== NRBP1 Nuclear receptor binding protein 1 in Gallus gallus ==

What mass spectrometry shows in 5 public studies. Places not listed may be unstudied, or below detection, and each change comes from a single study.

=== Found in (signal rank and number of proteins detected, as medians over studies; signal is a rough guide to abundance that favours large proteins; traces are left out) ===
- midbrain; no. 2400 of 5800 (1 study)
- brain; no. 2600 of 6300 (1 study)
- chondrogenic micromass culture; no. 2900 of 5900 (1 study)
- DT40 cells; no. 2800 of 5100 (2 studies, 2400 to 3300)